**Os09g0467100, phosphoribosylaminoimidazolesuccinocarboxamide synthase, Oryza sativa [Q6YXG8]**

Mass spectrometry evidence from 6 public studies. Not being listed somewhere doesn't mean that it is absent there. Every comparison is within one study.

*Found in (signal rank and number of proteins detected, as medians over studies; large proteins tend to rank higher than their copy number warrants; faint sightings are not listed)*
- seedling [#1400 of 4200 (1 study)]
- leaf [#1900 of 7700 (4 studies, 980 to 2300)]
- shoot [#2400 of 4300 (1 study)]
- shoot (Oryza sativa with Rhizoctonia solani) [#2400 of 4300 (1 study)]
- seed [#3500 of 6000 (1 study)]

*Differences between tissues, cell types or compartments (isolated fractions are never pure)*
- Oryza sativa; seed vs leaf: 2.1× lower (n=3)